## NIT2 (Deaminated glutathione amidase) in Saccharomyces cerevisiae [P47016]

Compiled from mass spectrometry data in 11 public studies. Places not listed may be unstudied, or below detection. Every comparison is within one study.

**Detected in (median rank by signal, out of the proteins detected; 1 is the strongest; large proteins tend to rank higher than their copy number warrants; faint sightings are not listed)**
* cultured cells — no. 2500 of 3900 (9 studies, middle half 2200 to 2700)

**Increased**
* wild-type Saccharomyces cerevisiae cells grown in SCD medium; rpn4 deletion vs wild type, both untreated: quantified only in rpn4 untreated (n=4)
* clarified lysate of Saccharomyces cerevisiae BY4742 cells from log-phase culture; desiccated and rehydrated soluble fraction vs total lysate: 1.8-fold (n=3)

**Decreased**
* mitochondria isolated from Saccharomyces cerevisiae YPH499 cells; Sam37 S194E,S199E,T201E phosphomimetic mutant vs wild type, both at 37 °C: 1.7-fold (n=4)